Title: Oryza sativa Os03g0139100 protein (Os03g0139100)

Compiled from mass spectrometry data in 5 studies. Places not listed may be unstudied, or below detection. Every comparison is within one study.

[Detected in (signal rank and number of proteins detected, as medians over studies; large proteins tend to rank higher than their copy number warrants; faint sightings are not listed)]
• seed [#250 of 6000 (1 study)]
• leaf [#660 of 7700 (4 studies, 470 to 4300)]

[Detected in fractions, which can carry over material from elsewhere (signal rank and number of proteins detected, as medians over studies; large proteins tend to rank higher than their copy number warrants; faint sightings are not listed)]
• etiolated seedling, plasma membrane [#280 of 1500 (1 study)]
• leaf sheath, plasma membrane [#340 of 1900 (1 study)]
• leaf, plasma membrane [#450 of 2000 (1 study)]

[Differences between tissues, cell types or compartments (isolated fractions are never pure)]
• seed vs leaf [Oryza sativa]: 4.3-fold higher (n=3)